Title: Schizosaccharomyces pombe SPAC25B8.17 (Probable intramembrane protease C25B8.17)

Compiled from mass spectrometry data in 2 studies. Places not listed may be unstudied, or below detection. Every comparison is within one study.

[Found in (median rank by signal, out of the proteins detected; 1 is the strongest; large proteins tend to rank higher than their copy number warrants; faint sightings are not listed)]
- cultured cells; no. 2500 of 3600 (1 study)

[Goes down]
- Schizosaccharomyces pombe whole-cell lysates | phosphate-free medium for 12 h vs before starvation | 1.4×
- Schizosaccharomyces pombe whole-cell lysates | phosphate-free medium for 24 h vs before starvation | 2.2×